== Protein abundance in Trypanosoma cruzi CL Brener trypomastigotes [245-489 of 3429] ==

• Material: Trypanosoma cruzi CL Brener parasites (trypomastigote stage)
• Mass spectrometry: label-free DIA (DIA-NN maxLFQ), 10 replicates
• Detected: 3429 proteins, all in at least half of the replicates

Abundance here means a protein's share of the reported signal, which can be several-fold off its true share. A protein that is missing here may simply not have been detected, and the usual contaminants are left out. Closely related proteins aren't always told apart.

Tc00.1047053509543.50 (DNAK protein, putative) [Q4CWK5]: 0.065%; Tc00.1047053511217.200 (Tyrosyl or methionyl-tRNA synthetase, putative) [Q4DVC0]: 0.065%; Tc00.1047053506241.170 (40S ribosomal protein S6) [Q4DU31]: 0.065%; Tc00.1047053509695.200 (T-complex protein 1 subunit delta) [Q4DTP9]: 0.065%; Tc00.1047053508299.60 (60S ribosomal protein L2, putative) [Q4D5K2]: 0.064%; Tc00.1047053508857.50 (Nuclear migration protein nudC) [Q4DLM5]: 0.064%; Tc00.1047053504045.60 (carboxypeptidase Taq) [Q4D9T0]: 0.064%; Tc00.1047053508355.260 (60S acidic ribosomal protein P0) [Q4E3A3]: 0.064%; Tc00.1047053507671.30 (25 kDa translation elongation factor 1-beta) [Q4CQA2]: 0.064%; Tc00.1047053511825.80 (I/6 autoantigen, putative) [Q4DQ44]: 0.064%; Tc00.1047053504431.64 (High mobility group protein, putative) [Q4D714]: 0.063%; Tc00.1047053511523.20 (Paraflagellar rod component) [Q4D4V4]: 0.063%; Tc00.1047053507837.50 (40S ribosomal protein S11, putative) [Q4D4L4]: 0.063%; Tc00.1047053509801.30 (Citrate synthase) [Q4CVJ5]: 0.063%; Tc00.1047053506933.60 (Mitochondrial RNA binding protein, putative) [Q4DCA9]: 0.063%; Tc00.1047053508737.100 (ATP-dependent Clp protease subunit, heat shock protein 78, putative) [Q4DTH5]: 0.062%; Tc00.1047053508647.200 (Triosephosphate isomerase) [Q4DV43]: 0.062%; Tc00.1047053506963.20 (60S ribosomal protein L34, putative) [Q4DB26]: 0.062%; Tc00.1047053510329.60 (Rab GDP dissociation inhibitor) [Q4E3K7]: 0.062%; Tc00.1047053509205.120 (Tyrosine-protein phosphatase domain-containing protein) [Q4D7E5]: 0.062%.
Tc00.1047053511621.50 (RNA-binding protein, putative) [Q4DT61]: 0.062%; Tc00.1047053511439.40 (Uncharacterized protein) [Q4DAP5]: 0.061%; Tc00.1047053509683.80 (Adenylosuccinate synthetase 1) [Q4DLT6]: 0.06%; Tc00.1047053508647.280 (Malic enzyme) [Q4DV36]: 0.06%; Tc00.1047053457251.10 (3-oxo-5-alpha-steroid 4-dehydrogenase, putative) [Q4CM68]: 0.06%; Tc00.1047053504147.200 (Proteasome regulatory ATPase subunit, putative) [Q4DZM5]: 0.06%; Tc00.1047053508413.44 (60S ribosomal protein L12, putative) [Q4D3B0]: 0.06%; Tc00.1047053508827.70 (40S ribosomal protein S17, putative) [Q4DK40]: 0.06%; Tc00.1047053503769.40 (Cytochrome c oxidase VII, putative) [Q4CXC3]: 0.06%; Tc00.1047053506957.90 (60S ribosomal protein L18a) [Q4DKZ4]: 0.059%; Tc00.1047053504181.10 (60S ribosomal protein L9, putative) [Q4CRI7]: 0.059%; Tc00.1047053509695.210 (Carboxypeptidase) [Q4DTP7]: 0.059%; Tc00.1047053507831.70 (Pyruvate dehydrogenase E1 component subunit alpha) [Q4DI66]: 0.059%; Tc00.1047053511903.110 (40S ribosomal protein S8) [Q4DU83]: 0.059%; Tc00.1047053509505.10 (protein disulfide-isomerase) [Q4D004]: 0.058%; Tc00.1047053509497.20 (Uncharacterized protein) [Q4CMT5]: 0.058%; Tc00.1047053503625.10 (Asparagine synthetase A, putative) [Q4CRM4]: 0.058%; Tc00.1047053507099.30 (Ran-binding protein 1, putative) [Q4DSH6]: 0.058%; Tc00.1047053511323.40 (Histone H2A) [Q4CY73]: 0.058%; Tc00.1047053511367.220 (NTF2 domain-containing protein) [Q4DYH1]: 0.058%.
Tc00.1047053509053.70 (p22 protein, putative) [Q4DG13]: 0.058%; Tc00.1047053506401.320 (60S ribosomal protein L7a) [Q4E3R2]: 0.057%; Tc00.1047053509067.70 (glutamate-5-semialdehyde dehydrogenase) [Q4D112]: 0.057%; Tc00.1047053506263.10 (D-isomer specific 2-hydroxyacid dehydrogenase-protein, putative) [Q4CU52]: 0.057%; Tc00.1047053506247.160 (E3 UFM1-protein ligase 1-like N-terminal domain-containing protein) [Q4E139]: 0.057%; Tc00.1047053506195.110 (Malate dehydrogenase) [Q4DXL5]: 0.056%; Tc00.1047053504181.20 (40S ribosomal protein S23, putative) [Q4DTQ1]: 0.056%; Tc00.1047053508975.10 (Acyl-CoA dehydrogenase, mitochondrial, putative) [Q4CV98]: 0.055%; Tc00.1047053510901.80 (Uncharacterized protein) [Q4DXC7]: 0.055%; Tc00.1047053507925.40 (pyridoxal kinase) [Q4D360]: 0.055%; Tc00.1047053509917.19 (Retrotransposon hot spot (RHS) protein, putative) [Q4CRM5]: 0.055%; Tc00.1047053503613.20 (Proteasome subunit alpha type) [Q4CYK5]: 0.054%; Tc00.1047053509717.20 (Acetyltransferase component of pyruvate dehydrogenase complex) [Q4DMG9]: 0.054%; Tc00.1047053511903.120 (Transketolase) [Q4DU82]: 0.054%; Tc00.1047053511575.60 (Isocitrate dehydrogenase [NADP]) [Q4DG65]: 0.054%; Tc00.1047053507107.40 (Enoyl-CoA delta isomerase 1, mitochondrial) [Q4CRI1]: 0.053%; Tc00.1047053509139.10 (Glycerate kinase) [Q4CNI8]: 0.053%; Tc00.1047053508413.50 (RNA-binding protein, putative) [Q4D3A9]: 0.053%; Tc00.1047053506321.290 (Stress-induced protein sti1, putative) [Q4DYD9]: 0.052%; Tc00.1047053509045.20 (Co-chaperone GrpE, putative) [Q4CNG3]: 0.052%.
Tc00.1047053503829.80 (Uncharacterized protein) [Q4D1S8]: 0.052%; Tc00.1047053506831.40 (3-hydroxy-3-methylglutaryl coenzyme A reductase) [Q4D4C9]: 0.052%; Tc00.1047053507715.10 (D-alanyl-glycyl endopeptidase-like protein, putative) [Q4DEC6]: 0.052%; Tc00.1047053508257.170 (Dynein heavy chain, putative) [Q4DX41]: 0.051%; Tc00.1047053508277.120 (H/ACA ribonucleoprotein complex subunit 2) [Q4CQQ9]: 0.051%; Tc00.1047053506777.80 (serine--tRNA ligase) [Q4DC68]: 0.051%; Tc00.1047053511807.190 (Uncharacterized protein) [Q4E1C6]: 0.05%; Tc00.1047053511517.37 (Reticulon-like protein) [Q4DMU8]: 0.05%; Tc00.1047053510347.29 (Uncharacterized protein) [Q4D059]: 0.05%; Tc00.1047053508175.370 (glutamine synthetase) [Q4E2W0]: 0.05%; Tc00.1047053511289.30 (Aminopeptidase, putative) [Q4DD17]: 0.05%; Tc00.1047053503999.50 (Ubiquitin-conjugating enzyme-like, putative) [Q4D439]: 0.049%; Tc00.1047053506985.30 (Proteasome subunit alpha type) [Q4D144]: 0.049%; Tc00.1047053508535.50 (Tyrosine aminotransferase) [Q4CYW7]: 0.049%; Tc00.1047053509583.10 (Chaperonin TCP20, putative) [Q4CPG3]: 0.049%; Tc00.1047053508197.10 (Large ribosomal subunit protein uL5) [Q4CNF4]: 0.049%; Tc00.1047053506859.70 (RESC1/2 CYTH-like domain-containing protein) [Q4DVG8]: 0.049%; Tc00.1047053504119.10 (Eukaryotic translation initiation factor 5, putative) [Q4CSE1]: 0.048%; Tc00.1047053506295.130 (Prohibitin) [Q4DEQ3]: 0.048%; Tc00.1047053508355.330 (ATP-dependent RNA helicase) [Q4E396]: 0.048%.
Tc00.1047053506821.210 (NADH-cytochrome b5 reductase) [Q4DNM4]: 0.048%; Tc00.1047053506525.10 (Nuclear segregation protein) [Q4DK32]: 0.048%; Tc00.1047053508153.130 (Probable enoyl-CoA hydratase, mitochondrial) [Q4E679]: 0.048%; Tc00.1047053508231.20 (40S ribosomal protein S12) [Q4DW69]: 0.048%; Tc00.1047053509167.140 (RNA-binding protein 42 (RNA-binding motif protein 42)) [Q4DQQ3]: 0.048%; Tc00.1047053506773.44 (Cytochrome b5, putative) [Q4DQF8]: 0.048%; Tc00.1047053509399.20 (Metacaspase, putative) [Q4DUN5]: 0.048%; Tc00.1047053506443.150 (Retrotransposon hot spot (RHS) protein, putative) [Q4DME9]: 0.048%; Tc00.1047053510089.110 (Mitochondrial RNA binding complex 1 subunit) [Q4DQZ8]: 0.048%; Tc00.1047053506529.250 (Flagellum attachment zone protein 2) [Q4E5Q6]: 0.048%; Tc00.1047053508971.30 (Lysine--tRNA ligase) [Q4D7V3]: 0.048%; Tc00.1047053507769.30 (Bromo domain-containing protein) [Q4CNZ3]: 0.048%; Tc00.1047053509265.10 (Retrotransposon hot spot (RHS) protein, putative) [Q4DGT4]: 0.047%; Tc00.1047053506355.50 (Chaperone DnaJ protein, putative) [Q4DKC8]: 0.047%; Tc00.1047053503833.40 (Small ribosomal subunit protein uS5) [Q4DIZ9]: 0.047%; Tc00.1047053509567.40 (Nuclear transport factor 2) [Q4CZU2]: 0.047%; Tc00.1047053508269.40 (Trichohyalin-plectin-homology domain-containing protein) [Q4D6B1]: 0.047%; Tc00.1047053508299.20 (Mitochondrial carrier protein) [Q4D9H2]: 0.047%; Tc00.1047053508999.190 (Calpain-like cysteine peptidase, putative) [Q4E0D8]: 0.047%; Tc00.1047053511737.10 (Uncharacterized protein) [Q4D5Z5]: 0.047%.
Tc00.1047053509539.50 (Small GTP-binding protein, putative) [Q4D318]: 0.047%; Tc00.1047053511519.18 (Translation machinery associated TMA7) [Q4CLR3]: 0.047%; Tc00.1047053506357.40 (Elongation factor TU, putative) [Q4DY24]: 0.046%; Tc00.1047053503899.119 (Glutathione peroxidase) [Q4DEJ5]: 0.046%; Tc00.1047053509999.90 (Carnitine/choline acetyltransferase, putative) [Q4DKK5]: 0.046%; Tc00.1047053510877.60 (RuvB-like helicase) [Q4DPV3]: 0.046%; Tc00.1047053506167.50 (Clathrin heavy chain) [Q4D5X2]: 0.046%; Tc00.1047053506925.110 (Uncharacterized protein) [Q4E4N6]: 0.046%; Tc00.1047053508461.270 (Ras-related protein Rab-7b) [Q4E4T4]: 0.046%; Tc00.1047053510241.60 (Nascent polypeptide associated complex subunit, putative) [Q4DD49]: 0.046%; Tc00.1047053506835.110 (Uncharacterized protein) [Q4DGP4]: 0.046%; Tc00.1047053510101.90 (Uncharacterized protein) [Q4E3P8]: 0.046%; Tc00.1047053505163.80 (dolichyl-diphosphooligosaccharide--protein glycotransferase) [Q4D2C9]: 0.046%; Tc00.1047053508601.119 (Ribose 5-phosphate isomerase, putative) [Q4DBP9]: 0.046%; Tc00.1047053509129.10 (Mitochondrial outer membrane protein porin) [Q4CLT3]: 0.046%; Tc00.1047053510145.20 (Cofilin/actin depolymerizing factor, putative) [Q4CVE9]: 0.045%; Tc00.1047053507305.20 (non-specific serine/threonine protein kinase) [Q4CQE6]: 0.045%; Tc00.1047053507093.229 (U-rich RNA-binding protein UBP-2) [Q4E1N4]: 0.045%; Tc00.1047053506247.50 (CCT-theta) [Q4E151]: 0.045%; Tc00.1047053511047.50 (26S proteasome regulatory subunit 4 homolog) [Q4D0B9]: 0.045%.
Tc00.1047053511585.230 (Trans-sialidase, putative) [Q4E158]: 0.044%; Tc00.1047053503929.10 (H(+)-transporting two-sector ATPase) [Q4CZX4]: 0.044%; Tc00.1047053509733.100 (Translation elongation factor 1-beta, putative) [Q4DWC3]: 0.044%; Tc00.1047053510685.10 (Calreticulin) [Q4CPZ0]: 0.044%; Tc00.1047053511353.10 (peptidylprolyl isomerase) [Q4CZN2]: 0.044%; Tc00.1047053507063.90 (DNA polymerase) [Q4E024]: 0.044%; Tc00.1047053511391.160 (Cytochrome c1, heme protein, mitochondrial, putative) [Q4DU59]: 0.044%; Tc00.1047053508461.430 (Proteasome subunit beta) [Q4E4R6]: 0.044%; Tc00.1047053463279.20 (Trans-sialidase, putative) [Q4CPX0]: 0.044%; Tc00.1047053507569.10 (Flagellar attachment zone protein 1 conserved domain-containing protein) [Q4CTC8]: 0.044%; Tc00.1047053503419.50 (RNA-binding protein RGGm, putative) [Q4CZ27]: 0.043%; Tc00.1047053506211.60 (RNA-binding protein, putative) [Q4DYL2]: 0.043%; Tc00.1047053511383.50 (Prohibitin) [Q4D8I7]: 0.043%; Tc00.1047053506857.20 (Pyrroline-5-carboxylate reductase) [Q4D9J8]: 0.043%; Tc00.1047053509589.20 (Squalene monooxygenase) [Q4D1U2]: 0.043%; Tc00.1047053508699.120 (Dipeptidyl-peptidase, putative) [Q4DE42]: 0.043%; TRS (Trypanothione synthetase) [Q9GT49]: 0.043%; Tc00.1047053503745.30 (Cytochrome c peroxidase, mitochondrial) [Q4CRX7]: 0.043%; Tc00.1047053511301.110 (Inosine-5'-monophosphate dehydrogenase) [Q4DM82]: 0.042%; Tc00.1047053508441.10 (NUP-1 protein, putative) [Q4DB82]: 0.042%.
Tc00.1047053508401.20 (Retrotransposon hot spot (RHS) protein, putative) [Q4D1V4]: 0.042%; Tc00.1047053508955.20 (BAR domain-containing protein) [Q4CM92]: 0.042%; Tc00.1047053509777.130 (Endonuclease/exonuclease/phosphatase domain-containing protein) [Q4DIM2]: 0.042%; Tc00.1047053506789.280 (Purine nucleoside phosphorylase) [Q4DZW1]: 0.042%; Tc00.1047053503899.110 (Glutathione peroxidase) [Q4DEJ6]: 0.042%; Tc00.1047053506151.30 (Small GTP-binding protein Rab11, putative) [Q4CZT6]: 0.041%; Tc00.1047053508665.14 (ATP-dependent Clp protease subunit, heat shock protein 100 (HSP100), putative) [Q4CNM5]: 0.041%; Tc00.1047053509775.40 (Superoxide dismutase) [Q4DCQ3]: 0.041%; Tc00.1047053504069.80 (ATP synthase F1 subunit gamma protein, putative) [Q4DAV6]: 0.041%; Tc00.1047053508577.140 (Peptidyl-prolyl cis-trans isomerase) [Q4DPB9]: 0.041%; Tc00.1047053511231.80 (Nascent polypeptide-associated complex subunit beta) [Q4CYN3]: 0.041%; Tc00.1047053506581.10 (Dolichol-phosphate mannosyltransferase subunit 1) [Q4CY24]: 0.041%; Tc00.1047053510879.110 (Ribosomal protein L3, putative) [Q4DJX1]: 0.041%; Tc00.1047053509717.90 (Short chain 3-hydroxyacyl-coa dehydrogenase, putative) [Q4DMG1]: 0.041%; Tc00.1047053507811.60 (Vesicle-associated membrane protein, putative) [Q4DDN8]: 0.041%; Tc00.1047053505183.20 (Malic enzyme) [Q4DJ69]: 0.04%; Tc00.1047053509267.40 (CSN8/PSMD8/EIF3K domain-containing protein) [Q4DDK1]: 0.04%; Tc00.1047053506297.190 (Pyruvate, phosphate dikinase) [Q4E0Q0]: 0.04%; Tc00.1047053504069.20 (Cytochrome C oxidase subunit VI, putative) [Q4DAW5]: 0.04%; Tc00.1047053511071.140 (2-amino-3-ketobutyrate coenzyme A ligase, mitochondrial) [Q4DI02]: 0.04%.
Tc00.1047053511867.50 (Proteasome alpha 7 subunit, putative) [Q4DKR1]: 0.04%; Tc00.1047053511277.250 (Uncharacterized protein) [Q4E5G9]: 0.04%; Tc00.1047053508823.70 (P27 protein) [Q4D6I3]: 0.04%; Tc00.1047053506649.80 (RNA-binding protein, putative) [Q4DE30]: 0.04%; Tc00.1047053506559.70 (DoxX) [Q4E5C0]: 0.04%; Tc00.1047053511441.10 (Calpain cysteine peptidase, putative) [Q4CS87]: 0.04%; Tc00.1047053510821.60 (Ribonucleoprotein p18, mitochondrial, putative) [Q4CZG5]: 0.039%; Tc00.1047053503833.50 (Uncharacterized protein) [Q4CUH2]: 0.039%; pfk (ATP-dependent 6-phosphofructokinase) [Q4E657]: 0.039%; Tc00.1047053506885.350 (Proteasome subunit alpha type) [Q4E4G8]: 0.039%; Tc00.1047053508461.500 (Large ribosomal subunit protein uL15) [Q4E4Q8]: 0.039%; Tc00.1047053509585.10 (Dynein heavy chain, putative) [Q4CX46]: 0.039%; Tc00.1047053508231.40 (Glycosomal membrane protein) [Q4DW67]: 0.039%; Tc00.1047053511491.100 (Phosphatase 2C, putative) [Q4DHP0]: 0.039%; Tc00.1047053509903.5 (Retrotransposon hot spot (RHS) protein, putative) [Q4CZV4]: 0.039%; Tc00.1047053509627.30 (Proteasome regulatory non-ATPase subunit 11, putative) [Q4CYA0]: 0.039%; Tc00.1047053510089.210 (Uncharacterized protein) [Q4DQZ1]: 0.039%; Tc00.1047053504425.60 (NADP-dependent alcohol hydrogenase, putative) [Q4DFP0]: 0.039%; Tc00.1047053506883.40 (p21 antigen protein, putative) [Q4D568]: 0.038%; Tc00.1047053506855.180 (Adenylate kinase, putative) [Q4E1S6]: 0.038%.
Tc00.1047053510105.230 (Glyceraldehyde-3-phosphate dehydrogenase) [Q4DZT1]: 0.038%; Tc00.1047053503939.80 (proline--tRNA ligase) [Q4DLK5]: 0.038%; Tc00.1047053458759.10 (Profilin) [Q4CMM4]: 0.038%; Tc00.1047053510761.14 (60S ribosomal protein L26, putative) [Q4DG45]: 0.038%; Tc00.1047053507091.50 (aspartate carbamoyltransferase) [Q4DGV1]: 0.038%; Tc00.1047053505807.180 (2-hydroxy-3-oxopropionate reductase, putative) [Q4DQH3]: 0.038%; Tc00.1047053508461.410 (T-complex protein 1 subunit eta) [Q4E4R8]: 0.038%; Tc00.1047053506559.350 (asparagine--tRNA ligase) [Q4E595]: 0.038%; Tc00.1047053511725.250 (T-complex protein 1 subunit epsilon) [Q4DWG6]: 0.038%; Tc00.1047053508153.270 (Heat shock protein 20, putative) [Q4E663]: 0.038%; Tc00.1047053508951.20 (Phosphotransferase) [Q4D3P5]: 0.038%; Tc00.1047053504153.160 (carboxypeptidase Taq) [Q4E2R7]: 0.038%; Tc00.1047053510647.30 (Tryptophan--tRNA ligase, cytoplasmic) [Q4CTS7]: 0.038%; Tc00.1047053506247.210 (ATP synthase delta (OSCP) subunit) [Q4E134]: 0.038%; Tc00.1047053511261.160 (Pyruvate dehydrogenase E1 component alpha subunit, putative) [Q4DL16]: 0.038%; Tc00.1047053507529.50 (Uncharacterized protein) [Q4D234]: 0.038%; Tc00.1047053507093.300 (Kinesin) [Q4E1M8]: 0.038%; Tc00.1047053510687.120 (H/ACA ribonucleoprotein complex subunit) [Q4D9X5]: 0.038%; Tc00.1047053511209.10 (Vacuolar proton pump subunit B) [Q4CXR7]: 0.037%; Tc00.1047053509429.320 (Cysteine peptidase, putative) [Q4E0J7]: 0.037%.
Tc00.1047053503467.9 (NADH-dependent fumarate reductase, putative) [Q4CQU6]: 0.037%; Tc00.1047053511531.50 (Glucosamine-6-phosphate isomerase) [Q4D0F2]: 0.037%; Tc00.1047053509683.10 (Uncharacterized protein) [Q4DLU4]: 0.037%; Tc00.1047053510335.10 (Tetratricopeptide repeat) [Q4CWE8]: 0.037%; Tc00.1047053509683.124 (Thiamin pyrophosphokinase thiamin-binding domain-containing protein) [Q4DLT1]: 0.037%; Tc00.1047053511145.43 (Proteasome subunit alpha type) [Q4D1H4]: 0.037%; Tc00.1047053509979.100 (Uncharacterized protein) [Q4E2D9]: 0.037%; Tc00.1047053510319.9 (Nucleoporin) [Q4CKN0]: 0.037%; Tc00.1047053506247.330 (phosphoglycerate mutase (2,3-diphosphoglycerate-independent)) [Q4E122]: 0.037%; Tc00.1047053510355.269 (Cytochrome b5, putative) [Q4DXF7]: 0.037%; Tc00.1047053503893.90 (Stress-response A/B barrel domain-containing protein) [Q4DL39]: 0.037%; Tc00.1047053509979.90 (60S ribosomal protein L35, putative) [Q4E2E0]: 0.037%; Tc00.1047053507491.119 (Uncharacterized protein) [Q4DRI8]: 0.037%; Tc00.1047053511277.70 (Elongation factor TU, putative) [Q4E5I8]: 0.036%; Tc00.1047053506975.40 (Aminoacylase, putative) [Q4DGW6]: 0.036%; Tc00.1047053511479.39 (Uncharacterized protein) [Q4CQG8]: 0.036%; Tc00.1047053509965.394 (Amastin, putative) [Q4E0S1]: 0.036%; Tc00.1047053509167.80 (Translocon-associated protein subunit beta) [Q4DQQ9]: 0.036%; Tc00.1047053506413.30 (40S ribosomal protein S33, putative) [Q4CXV6]: 0.036%; Tc00.1047053508919.140 (Eukaryotic translation initiation factor 3 subunit a) [Q4DL69]: 0.036%.
Tc00.1047053511047.40 (NADH-cytochrome b5 reductase) [Q4D0C0]: 0.036%; Tc00.1047053503749.5 (Pyrroline-5-carboxylate synthetase-like protein, putative) [Q4CVK6]: 0.036%; Tc00.1047053504069.10 (Proteasome subunit alpha type) [Q4DAW6]: 0.036%; Tc00.1047053509787.10 (Retrotransposon hot spot (RHS) protein, putative) [Q4CUW8]: 0.036%; Tc00.1047053511733.90 (Paraflagellar rod component) [Q4D6Q6]: 0.036%; Tc00.1047053508001.70 (Retrotransposon hot spot (RHS) protein, putative) [Q4DGG7]: 0.036%; Tc00.1047053509237.130 (Cytoskeleton-associated protein CAP5.5, putative) [Q4DJS7]: 0.036%; Tc00.1047053436521.9 (Mevalonate kinase) [Q4CLD0]: 0.036%; Tc00.1047053506859.180 (Uncharacterized protein) [Q4DVF8]: 0.035%; Tc00.1047053511367.60 (LA RNA binding protein, putative) [Q4DYI6]: 0.035%; Tc00.1047053505843.24 (Succinate dehydrogenase, putative) [Q4CVH2]: 0.035%; Tc00.1047053506925.30 (Raptor N-terminal CASPase-like domain-containing protein) [Q4E4P6]: 0.035%; Tc00.1047053508461.380 (Calmodulin, putative) [Q4E4S1]: 0.035%; Tc00.1047053507739.40 (uracil phosphoribosyltransferase) [Q4DAU9]: 0.035%; Tc00.1047053507951.160 (Uncharacterized protein) [Q4DUS2]: 0.035%; Tc00.1047053510859.17 (Nucleolar RNA-binding protein, putative) [Q4D244]: 0.035%; Tc00.1047053504163.50 (Fructose-bisphosphate aldolase) [Q4D4R9]: 0.035%; Tc00.1047053508409.9 (26S proteasome regulatory non-ATPase subunit, putative) [Q4DWU3]: 0.035%; Tc00.1047053506931.10 (Haloacid dehalogenase-like hydrolase, putative) [Q4D2M6]: 0.035%; Tc00.1047053506227.150 (Protein kinase A regulatory subunit, putative) [Q4DSV5]: 0.035%.
Tc00.1047053509011.60 (Uncharacterized protein) [Q4DDX0]: 0.034%; Tc00.1047053506857.100 (Protein RER1) [Q4D9J0]: 0.034%; EIF6 (Eukaryotic translation initiation factor 6) [Q4E097]: 0.034%; Tc00.1047053503689.4 (Rab1 small GTP-binding protein, putative) [Q4CV38]: 0.034%; Tc00.1047053503715.10 (Splicing factor TSR1, putative) [Q4CZR2]: 0.034%.